## TCDM_00502, non-specific serine/threonine protein kinase in Trypanosoma cruzi

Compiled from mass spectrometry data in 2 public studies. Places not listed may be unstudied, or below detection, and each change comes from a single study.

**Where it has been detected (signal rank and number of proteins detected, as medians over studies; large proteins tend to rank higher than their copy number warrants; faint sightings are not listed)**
* cultured cells [no. 1200 of 3400 (2 studies, 990 to 1400)]
* cultured cells (Trypanosoma cruzi with Rattus norvegicus) [no. 1300 of 3100 (1 study)]

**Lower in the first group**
* cell-derived trypomastigotes vs epimastigotes — Trypanosoma cruzi Sylvio X10 cell culture-derived trypomastigotes from infected H9-C2 cardiomyocyte cultures vs Trypanosoma cruzi Sylvio X10 epimastigotes from axenic culture — 1.6-fold (n=4)